A0A131Y1M2 (putative fkbp-type peptidyl-prolyl cis-trans isomerase), Ixodes ricinus

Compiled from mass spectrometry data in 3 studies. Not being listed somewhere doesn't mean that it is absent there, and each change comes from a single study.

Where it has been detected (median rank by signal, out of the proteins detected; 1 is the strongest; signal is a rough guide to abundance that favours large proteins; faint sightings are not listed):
• midgut: #340 of 800 (3 studies, 200 to 420)

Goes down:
• 1 day of feeding vs unfed [midgut of adult female Ixodes ricinus ticks]: 2.1x (n=3)
• 3 days of feeding vs unfed [midgut of adult female Ixodes ricinus ticks]: 2.2x (n=3)
• 5 days of feeding vs unfed [midgut of adult female Ixodes ricinus ticks]: 3x (n=3)
• 4 days after detachment vs unfed [midgut of adult female Ixodes ricinus ticks]: 2x (n=3); this study has 2 more such comparisons